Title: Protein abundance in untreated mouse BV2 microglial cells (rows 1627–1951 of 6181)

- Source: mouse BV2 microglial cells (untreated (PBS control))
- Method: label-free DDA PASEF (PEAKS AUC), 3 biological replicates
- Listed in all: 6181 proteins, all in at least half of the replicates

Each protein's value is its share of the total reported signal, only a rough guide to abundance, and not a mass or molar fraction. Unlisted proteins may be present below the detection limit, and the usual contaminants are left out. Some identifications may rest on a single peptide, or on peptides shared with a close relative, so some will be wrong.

1627. Nt5c 5'(3')-deoxyribonucleotidase, cytosolic type; 110 ppm
1628. Tmed5 Transmembrane emp24 domain-containing protein 5; 110 ppm
1629. Cd2ap CD2-associated protein; 110 ppm
1630. Imp3 U3 small nucleolar ribonucleoprotein protein IMP3; 110 ppm
1631. Timm8a2 Putative mitochondrial import inner membrane translocase subunit Tim8 A-B; 110 ppm
1632. Fmnl1 Formin-like protein 1; 110 ppm
1633. Ubc Polyubiquitin-C; 110 ppm
1634. Mcfd2 Multiple coagulation factor deficiency protein 2 homolog; 110 ppm
1635. Txndc5 Thioredoxin domain-containing protein 5; 110 ppm
1636. Znf326 DBIRD complex subunit ZNF326; 110 ppm
1637. Pym1 Partner of Y14 and mago; 110 ppm
1638. Pwp2 Periodic tryptophan protein 2 homolog; 110 ppm
1639. Lsm14a Protein LSM14 homolog A; 110 ppm
1640. Smndc1 Survival of motor neuron-related-splicing factor 30; 110 ppm
1641. Nup107 Nuclear pore complex protein Nup107; 110 ppm
1642. Acad11 Acyl-CoA dehydrogenase family member 11; 110 ppm
1643. Hagh Hydroxyacylglutathione hydrolase, mitochondrial; 110 ppm
1644. Exosc7 Exosome complex exonuclease RRP42; 110 ppm
1645. Rac1 Ras-related C3 botulinum toxin substrate 1; 110 ppm
1646. Cks1b Cyclin-dependent kinases regulatory subunit 1; 110 ppm
1647. Aldh16a1 Aldehyde dehydrogenase family 16 member A1; 110 ppm
1648. Atp6v1f V-type proton ATPase subunit F; 110 ppm
1649. Ltn1 E3 ubiquitin-protein ligase listerin; 110 ppm
1650. Sdad1 Protein SDA1 homolog; 110 ppm
1651. Hadh Hydroxyacyl-coenzyme A dehydrogenase, mitochondrial; 110 ppm
1652. Ptpn1 Tyrosine-protein phosphatase non-receptor type 1; 110 ppm
1653. Efhd1 EF-hand domain-containing protein D1; 110 ppm
1654. Atp6v1g1 V-type proton ATPase subunit G 1; 110 ppm
1655. Rasal3 RAS protein activator like-3; 110 ppm
1656. Eif2b5 Translation initiation factor eIF2B subunit epsilon; 110 ppm
1657. Cnot1 CCR4-NOT transcription complex subunit 1; 110 ppm
1658. Smu1 WD40 repeat-containing protein SMU1; 110 ppm
1659. Zc3h18 Zinc finger CCCH domain-containing protein 18; 110 ppm
1660. Coro1b Coronin-1B; 110 ppm
1661. Phax Phosphorylated adapter RNA export protein; 110 ppm
1662. Nutf2 Nuclear transport factor 2; 110 ppm
1663. Ddx51 ATP-dependent RNA helicase DDX51; 110 ppm
1664. Ipo11 Importin-11; 110 ppm
1665. Urb1 Nucleolar pre-ribosomal-associated protein 1; 110 ppm
1666. Ppp6r3 Serine/threonine-protein phosphatase 6 regulatory subunit 3; 110 ppm
1667. Fabp4 Fatty acid-binding protein, adipocyte; 110 ppm
1668. Supt6h Transcription elongation factor SPT6; 110 ppm
1669. Ctr9 RNA polymerase-associated protein CTR9 homolog; 110 ppm
1670. Gstm3 Glutathione S-transferase Mu 3; 110 ppm
1671. Atp9b Probable phospholipid-transporting ATPase IIB; 110 ppm
1672. Heatr3 HEAT repeat-containing protein 3; 110 ppm
1673. Smpdl3b Acid sphingomyelinase-like phosphodiesterase 3b; 110 ppm
1674. Wnk1 Serine/threonine-protein kinase WNK1; 110 ppm
1675. Cryz Quinone oxidoreductase; 110 ppm
1676. Dnajc21 DnaJ homolog subfamily C member 21; 110 ppm
1677. Med23 Mediator of RNA polymerase II transcription subunit 23; 110 ppm
1678. Nit2 Omega-amidase NIT2; 110 ppm
1679. Pinx1 PIN2/TERF1-interacting telomerase inhibitor 1; 110 ppm
1680. Isoc1 Isochorismatase domain-containing protein 1; 110 ppm
1681. Cyp20a1 Cytochrome P450 20A1; 110 ppm
1682. Rabep1 Rab GTPase-binding effector protein 1; 110 ppm
1683. Ppil1 Peptidyl-prolyl cis-trans isomerase-like 1; 110 ppm
1684. Atp5f1d ATP synthase F(1) complex subunit delta, mitochondrial; 110 ppm
1685. Ociad1 OCIA domain-containing protein 1; 110 ppm
1686. Vps29 Vacuolar protein sorting-associated protein 29; 110 ppm
1687. Baz1a Bromodomain adjacent to zinc finger domain protein 1A; 110 ppm
1688. Rpap3 RNA polymerase II-associated protein 3; 110 ppm
1689. Fkbp5 Peptidyl-prolyl cis-trans isomerase FKBP5; 110 ppm
1690. Slco4a1 Solute carrier organic anion transporter family member 4A1; 110 ppm
1691. Ppm1f Protein phosphatase 1F; 110 ppm
1692. Hibch 3-hydroxyisobutyryl-CoA hydrolase, mitochondrial; 110 ppm
1693. Ndrg1 Protein NDRG1; 100 ppm
1694. Lima1 LIM domain and actin-binding protein 1; 100 ppm
1695. Gli3 Transcriptional activator GLI3; 100 ppm
1696. Eif1a Eukaryotic translation initiation factor 1A; 100 ppm
1697. Tpd52l2 Tumor protein D54; 100 ppm
1698. Cers6 Ceramide synthase 6; 100 ppm
1699. Ube3a Ubiquitin-protein ligase E3A; 100 ppm
1700. Tsnax Translin-associated protein X; 100 ppm
1701. Eif4ebp2 Eukaryotic translation initiation factor 4E-binding protein 2; 100 ppm
1702. Nfs1 Cysteine desulfurase; 100 ppm
1703. Emc8 ER membrane protein complex subunit 8; 100 ppm
1704. Cpsf6 Cleavage and polyadenylation specificity factor subunit 6; 100 ppm
1705. Npepps Puromycin-sensitive aminopeptidase; 100 ppm
1706. Lyrm4 LYR motif-containing protein 4; 100 ppm
1707. Myo1g Unconventional myosin-Ig; 100 ppm
1708. Cd180 CD180 antigen; 100 ppm
1709. Exosc4 Exosome complex component RRP41; 100 ppm
1710. Myo1d Unconventional myosin-Id; 100 ppm
1711. Morf4l1 Mortality factor 4-like protein 1; 100 ppm
1712. Ddx52 Probable ATP-dependent RNA helicase DDX52; 100 ppm
1713. Sh3pxd2b SH3 and PX domain-containing protein 2B; 100 ppm
1714. Atp1a3 Sodium/potassium-transporting ATPase subunit alpha-3; 100 ppm
1715. Exosc8 Exosome complex component RRP43; 100 ppm
1716. Znf24 Zinc finger protein 24; 100 ppm
1717. Mrps25 Small ribosomal subunit protein mS25; 100 ppm
1718. Tiprl TIP41-like protein; 100 ppm
1719. Med8 Mediator of RNA polymerase II transcription subunit 8; 100 ppm
1720. Agps Alkyldihydroxyacetonephosphate synthase, peroxisomal; 100 ppm
1721. Gk Glycerol kinase; 100 ppm
1722. Rtf2 Replication termination factor 2; 100 ppm
1723. Ranbp9 Ran-binding protein 9; 100 ppm
1724. Rfc4 Replication factor C subunit 4; 100 ppm
1725. Mrps9 Small ribosomal subunit protein uS9m; 100 ppm
1726. Pcm1 Pericentriolar material 1 protein; 100 ppm
1727. Gstm7 Glutathione S-transferase Mu 7; 100 ppm
1728. Zbtb8os Protein archease; 100 ppm
1729. Smarcd2 SWI/SNF-related matrix-associated actin-dependent regulator of chromatin subfamily D member 2; 100 ppm
1730. Otud4 OTU domain-containing protein 4; 100 ppm
1731. Arap1 Arf-GAP with Rho-GAP domain, ANK repeat and PH domain-containing protein 1; 100 ppm
1732. Glyr1 Cytokine-like nuclear factor N-PAC; 100 ppm
1733. Ccdc88c Protein Daple; 100 ppm
1734. Eif2b1 Translation initiation factor eIF2B subunit alpha; 100 ppm
1735. Mindy1 Ubiquitin carboxyl-terminal hydrolase MINDY-1; 100 ppm
1736. Slc7a6 Y+L amino acid transporter 2; 100 ppm
1737. Oas3 2'-5'-oligoadenylate synthase 3; 100 ppm
1738. Hdgfl2 Hepatoma-derived growth factor-related protein 2; 100 ppm
1739. Cpsf1 Cleavage and polyadenylation specificity factor subunit 1; 100 ppm
1740. Sumf2 Inactive C-alpha-formylglycine-generating enzyme 2; 100 ppm
1741. Rptor Regulatory-associated protein of mTOR; 100 ppm
1742. Sae1 SUMO-activating enzyme subunit 1; 100 ppm
1743. Mocs3 Adenylyltransferase and sulfurtransferase MOCS3; 100 ppm
1744. Mns1 Meiosis-specific nuclear structural protein 1; 100 ppm
1745. Atp2b2 Plasma membrane calcium-transporting ATPase 2; 100 ppm
1746. Trmt2a tRNA (uracil-5-)-methyltransferase homolog A; 100 ppm
1747. Mlec Malectin; 100 ppm
1748. Gcsh Glycine cleavage system H protein, mitochondrial; 100 ppm
1749. Hpcal1 Hippocalcin-like protein 1; 100 ppm
1750. Fam107b Protein FAM107B; 100 ppm
1751. Nup188 Nucleoporin NUP188; 100 ppm
1752. Rplp1 Large ribosomal subunit protein P1; 100 ppm
1753. Cstf1 Cleavage stimulation factor subunit 1; 100 ppm
1754. Nceh1 Neutral cholesterol ester hydrolase 1; 100 ppm
1755. Ppp1ca Serine/threonine-protein phosphatase PP1-alpha catalytic subunit; 100 ppm
1756. Fcgr2 Low affinity immunoglobulin gamma Fc region receptor II; 100 ppm
1757. Hnrnph2 Heterogeneous nuclear ribonucleoprotein H2; 100 ppm
1758. Ndufs3 NADH dehydrogenase [ubiquinone] iron-sulfur protein 3, mitochondrial; 100 ppm
1759. Pdhx Pyruvate dehydrogenase protein X component, mitochondrial; 100 ppm
1760. Nfkb2 Nuclear factor NF-kappa-B p100 subunit; 99 ppm
1761. Pmpca Mitochondrial-processing peptidase subunit alpha; 99 ppm
1762. Metap1 Methionine aminopeptidase 1; 99 ppm
1763. Utp6 U3 small nucleolar RNA-associated protein 6 homolog; 99 ppm
1764. Tmem33 Transmembrane protein 33; 99 ppm
1765. Dock7 Dedicator of cytokinesis protein 7; 99 ppm
1766. Ddx31 ATP-dependent DNA helicase DDX31; 99 ppm
1767. Nisch Nischarin; 99 ppm
1768. Gatd3a; 99 ppm
1769. Kpna4 Importin subunit alpha-3; 99 ppm
1770. Gosr1 Golgi SNAP receptor complex member 1; 99 ppm
1771. Nol11 Nucleolar protein 11; 99 ppm
1772. Chd1 Chromodomain-helicase-DNA-binding protein 1; 99 ppm
1773. Vamp8 Vesicle-associated membrane protein 8; 98 ppm
1774. Vps11 Vacuolar protein sorting-associated protein 11 homolog; 98 ppm
1775. Nmral1 NmrA-like family domain-containing protein 1; 98 ppm
1776. Larp4b La-related protein 4B; 98 ppm
1777. Apeh Acylamino-acid-releasing enzyme; 98 ppm
1778. Ampd2 AMP deaminase 2; 98 ppm
1779. Ndufa9 NADH dehydrogenase [ubiquinone] 1 alpha subcomplex subunit 9, mitochondrial; 98 ppm
1780. Fkbp11 Peptidyl-prolyl cis-trans isomerase FKBP11; 98 ppm
1781. Pus7 Pseudouridylate synthase 7 homolog; 97 ppm
1782. Vcpip1 Deubiquitinating protein VCPIP1; 97 ppm
1783. Srpk1 SRSF protein kinase 1; 97 ppm
1784. Usp4 Ubiquitin carboxyl-terminal hydrolase 4; 97 ppm
1785. Gyg1 Glycogenin-1; 97 ppm
1786. Prim1 DNA primase small subunit; 97 ppm
1787. Agfg1 Arf-GAP domain and FG repeat-containing protein 1; 97 ppm
1788. Spcs2 Signal peptidase complex subunit 2; 97 ppm
1789. Mycbp c-Myc-binding protein; 97 ppm
1790. Ndrg3 Protein NDRG3; 97 ppm
1791. Mnat1 CDK-activating kinase assembly factor MAT1; 97 ppm
1792. Sart3 Spliceosome associated factor 3, U4/U6 recycling protein; 97 ppm
1793. Dhfr Dihydrofolate reductase; 97 ppm
1794. Pstpip1 Proline-serine-threonine phosphatase-interacting protein 1; 96 ppm
1795. Ubl7 Ubiquitin-like protein 7; 96 ppm
1796. Srp14 Signal recognition particle 14 kDa protein; 96 ppm
1797. Hpgds Hematopoietic prostaglandin D synthase; 96 ppm
1798. Ndufs7 NADH dehydrogenase [ubiquinone] iron-sulfur protein 7, mitochondrial; 96 ppm
1799. Mapk14 Mitogen-activated protein kinase 14; 96 ppm
1800. Hk1 Hexokinase-1; 96 ppm
1801. Dctn1 Dynactin subunit 1; 96 ppm
1802. Tes Testin; 96 ppm
1803. Thoc2 THO complex subunit 2; 96 ppm
1804. Tdrkh Tudor and KH domain-containing protein; 96 ppm
1805. Strn Striatin; 96 ppm
1806. Sycp1 Synaptonemal complex protein 1; 96 ppm
1807. Cdc42 Cell division control protein 42 homolog; 95 ppm
1808. Kif2a Kinesin-like protein KIF2A; 95 ppm
1809. Nsun5 28S rRNA (cytosine-C(5))-methyltransferase; 95 ppm
1810. Pnma2 Paraneoplastic antigen Ma2 homolog; 95 ppm
1811. Morc3 MORC family CW-type zinc finger protein 3; 95 ppm
1812. Mtx1 Metaxin-1; 95 ppm
1813. Mrpl4 Large ribosomal subunit protein uL4m; 95 ppm
1814. Pmm2 Phosphomannomutase 2; 95 ppm
1815. Gphn Gephyrin; 95 ppm
1816. Myof Myoferlin; 95 ppm
1817. Plk1 Serine/threonine-protein kinase PLK1; 95 ppm
1818. Cstf3 Cleavage stimulation factor subunit 3; 95 ppm
1819. Nmd3 60S ribosomal export protein NMD3; 95 ppm
1820. Hmgcs1 Hydroxymethylglutaryl-CoA synthase, cytoplasmic; 95 ppm
1821. Mta1 Metastasis-associated protein MTA1; 94 ppm
1822. Ddx54 ATP-dependent RNA helicase DDX54; 94 ppm
1823. Ppp1r10 Serine/threonine-protein phosphatase 1 regulatory subunit 10; 94 ppm
1824. Pdxdc1 Pyridoxal-dependent decarboxylase domain-containing protein 1; 94 ppm
1825. Ankfy1 Rabankyrin-5; 94 ppm
1826. Selenbp1 Methanethiol oxidase; 94 ppm
1827. Btf3 Transcription factor BTF3; 94 ppm
1828. Stk24 Serine/threonine-protein kinase 24; 94 ppm
1829. Dars2 Aspartate--tRNA ligase, mitochondrial; 94 ppm
1830. Sec22b Vesicle-trafficking protein SEC22b; 94 ppm
1831. Rbm38 RNA-binding protein 38; 94 ppm
1832. Utp20 Small subunit processome component 20 homolog; 94 ppm
1833. Wdr82 WD repeat-containing protein 82; 94 ppm
1834. Gsto2 Glutathione S-transferase omega-2; 94 ppm
1835. Dnajc7 DnaJ homolog subfamily C member 7; 94 ppm
1836. Psmg3 Proteasome assembly chaperone 3; 93 ppm
1837. Srek1 Splicing regulatory glutamine/lysine-rich protein 1; 93 ppm
1838. Phpt1 14 kDa phosphohistidine phosphatase; 93 ppm
1839. Bnip5 Protein BNIP5; 93 ppm
1840. Rps6ka1 Ribosomal protein S6 kinase alpha-1; 93 ppm
1841. Atp6v0c V-type proton ATPase 16 kDa proteolipid subunit c; 92 ppm
1842. Hs1bp3 HCLS1-binding protein 3; 92 ppm
1843. Fhl3 Four and a half LIM domains protein 3; 92 ppm
1844. Psmg4 Proteasome assembly chaperone 4; 92 ppm
1845. Cnot10 CCR4-NOT transcription complex subunit 10; 92 ppm
1846. Mrpl28 Large ribosomal subunit protein bL28m; 92 ppm
1847. Kif4 Chromosome-associated kinesin KIF4; 92 ppm
1848. Pak3 Serine/threonine-protein kinase PAK 3; 92 ppm
1849. Tbk1 Serine/threonine-protein kinase TBK1; 92 ppm
1850. Naa25 N-alpha-acetyltransferase 25, NatB auxiliary subunit; 92 ppm
1851. Atrx Transcriptional regulator ATRX; 92 ppm
1852. Smarcb1 SWI/SNF-related matrix-associated actin-dependent regulator of chromatin subfamily B member 1; 92 ppm
1853. Pgrmc2 Membrane-associated progesterone receptor component 2; 91 ppm
1854. Pbk Lymphokine-activated killer T-cell-originated protein kinase; 91 ppm
1855. Crebbp Histone lysine acetyltransferase CREBBP; 91 ppm
1856. Psmf1 Proteasome inhibitor PI31 subunit; 91 ppm
1857. Ube2s Ubiquitin-conjugating enzyme E2 S; 91 ppm
1858. Tns3 Tensin-3; 91 ppm
1859. Rnf2 E3 ubiquitin-protein ligase RING2; 91 ppm
1860. Trir Telomerase RNA component interacting RNase; 91 ppm
1861. Wdr61; 91 ppm
1862. Myh10 Myosin-10; 91 ppm
1863. Rtp4 Receptor-transporting protein 4; 91 ppm
1864. Rfc3 Replication factor C subunit 3; 91 ppm
1865. Epb41 Protein 4.1; 90 ppm
1866. Vdac2 Non-selective voltage-gated ion channel VDAC2; 90 ppm
1867. Ndufa13 NADH dehydrogenase [ubiquinone] 1 alpha subcomplex subunit 13; 90 ppm
1868. Kif2c Kinesin-like protein KIF2C; 90 ppm
1869. Cryzl1 Quinone oxidoreductase-like protein 1; 90 ppm
1870. Ptpn23 Tyrosine-protein phosphatase non-receptor type 23; 90 ppm
1871. Lrrc41 Leucine-rich repeat-containing protein 41; 90 ppm
1872. Abcc1 Multidrug resistance-associated protein 1; 90 ppm
1873. Lsg1 Large subunit GTPase 1 homolog; 90 ppm
1874. Dhx29 ATP-dependent RNA helicase DHX29; 90 ppm
1875. Hsd17b10 3-hydroxyacyl-CoA dehydrogenase type-2; 90 ppm
1876. Ccdc22 Coiled-coil domain-containing protein 22; 90 ppm
1877. Cmss1 Protein CMSS1; 90 ppm
1878. Gtf2b Transcription initiation factor IIB; 90 ppm
1879. Acaca Acetyl-CoA carboxylase 1; 90 ppm
1880. Cpne1 Copine-1; 89 ppm
1881. Cks2 Cyclin-dependent kinases regulatory subunit 2; 89 ppm
1882. Otulin Ubiquitin thioesterase otulin; 89 ppm
1883. Kif13a Kinesin-like protein KIF13A; 89 ppm
1884. Ptgs1 Prostaglandin G/H synthase 1; 89 ppm
1885. Ccdc51 Mitochondrial potassium channel; 89 ppm
1886. Acot9 Acyl-coenzyme A thioesterase 9, mitochondrial; 89 ppm
1887. Adnp Activity-dependent neuroprotector homeobox protein; 89 ppm
1888. Srsf3 Serine/arginine-rich splicing factor 3; 89 ppm
1889. Pde12 2',5'-phosphodiesterase 12; 89 ppm
1890. Acsl1 Long-chain-fatty-acid--CoA ligase 1; 89 ppm
1891. Chp1 Calcineurin B homologous protein 1; 89 ppm
1892. Rbpj Recombining binding protein suppressor of hairless; 89 ppm
1893. Fnbp4 Formin-binding protein 4; 89 ppm
1894. Tsg101 Tumor susceptibility gene 101 protein; 89 ppm
1895. Mettl16 RNA N(6)-adenosine-methyltransferase METTL16; 89 ppm
1896. Aqr RNA helicase aquarius; 89 ppm
1897. Smarca4 SWI/SNF-related matrix-associated actin-dependent regulator of chromatin subfamily A member 4; 89 ppm
1898. Srp54 Signal recognition particle subunit SRP54; 89 ppm
1899. Msto1 Protein misato homolog 1; 88 ppm
1900. Lta4h Leukotriene A-4 hydrolase; 88 ppm
1901. Znf638 Zinc finger protein 638; 88 ppm
1902. Sp3 Transcription factor Sp3; 88 ppm
1903. Bud13 BUD13 homolog; 88 ppm
1904. Gclc Glutamate--cysteine ligase catalytic subunit; 88 ppm
1905. Grb2 Growth factor receptor-bound protein 2; 88 ppm
1906. Pklr Pyruvate kinase PKLR; 88 ppm
1907. Luc7l2 Putative RNA-binding protein Luc7-like 2; 88 ppm
1908. Dmd Dystrophin; 88 ppm
1909. Prpf4 U4/U6 small nuclear ribonucleoprotein Prp4; 88 ppm
1910. Arfgap2 ADP-ribosylation factor GTPase-activating protein 2; 88 ppm
1911. Gtf3c4 General transcription factor 3C polypeptide 4; 88 ppm
1912. Cdc73 Parafibromin; 88 ppm
1913. Mbnl1 Muscleblind-like protein 1; 88 ppm
1914. Cdk18 Cyclin-dependent kinase 18; 88 ppm
1915. Pqbp1 Polyglutamine-binding protein 1; 88 ppm
1916. Hnrnpdl Heterogeneous nuclear ribonucleoprotein D-like; 87 ppm
1917. Numb Protein numb homolog; 87 ppm
1918. Wipf1 WAS/WASL-interacting protein family member 1; 87 ppm
1919. Cpsf2 Cleavage and polyadenylation specificity factor subunit 2; 87 ppm
1920. Cyb5r1 NADH-cytochrome b5 reductase 1; 87 ppm
1921. Scamp2 Secretory carrier-associated membrane protein 2; 87 ppm
1922. Dnajb1 DnaJ homolog subfamily B member 1; 87 ppm
1923. Timm10 Mitochondrial import inner membrane translocase subunit Tim10; 87 ppm
1924. Arhgap45 Rho GTPase-activating protein 45; 87 ppm
1925. Arih1 E3 ubiquitin-protein ligase ARIH1; 87 ppm
1926. Kif20a Kinesin-like protein KIF20A; 87 ppm
1927. Wdr74 WD repeat-containing protein 74; 87 ppm
1928. Cops7a COP9 signalosome complex subunit 7a; 87 ppm
1929. Rfc1 Replication factor C subunit 1; 87 ppm
1930. Ogt UDP-N-acetylglucosamine--peptide N-acetylglucosaminyltransferase 110 kDa subunit; 87 ppm
1931. H2-L H-2 class I histocompatibility antigen, L-D alpha chain; 87 ppm
1932. Ppp2r5c Serine/threonine-protein phosphatase 2A 56 kDa regulatory subunit gamma isoform; 87 ppm
1933. Stoml2 Stomatin-like protein 2, mitochondrial; 87 ppm
1934. Akr1e2 1,5-anhydro-D-fructose reductase; 87 ppm
1935. Rbm24 RNA-binding protein 24; 87 ppm
1936. Pomp Proteasome maturation protein; 86 ppm
1937. Stxbp2 Syntaxin-binding protein 2; 86 ppm
1938. Golga5 Golgin subfamily A member 5; 86 ppm
1939. Ctdp1 RNA polymerase II subunit A C-terminal domain phosphatase; 86 ppm
1940. Aff1 AF4/FMR2 family member 1; 86 ppm
1941. Ppp1r8 Nuclear inhibitor of protein phosphatase 1; 86 ppm
1942. Nol9 Polynucleotide 5'-hydroxyl-kinase NOL9; 86 ppm
1943. Casp8 Caspase-8; 86 ppm
1944. Erp44 Endoplasmic reticulum resident protein 44; 86 ppm
1945. Coro7 Coronin-7; 86 ppm
1946. Cdc20 Cell division cycle protein 20 homolog; 86 ppm
1947. Gaa Lysosomal alpha-glucosidase; 86 ppm
1948. Pdlim5 PDZ and LIM domain protein 5; 86 ppm
1949. Rbm7 RNA-binding protein 7; 86 ppm
1950. Isy1 Pre-mRNA-splicing factor ISY1 homolog; 86 ppm
1951. Mpc2 Mitochondrial pyruvate carrier 2; 86 ppm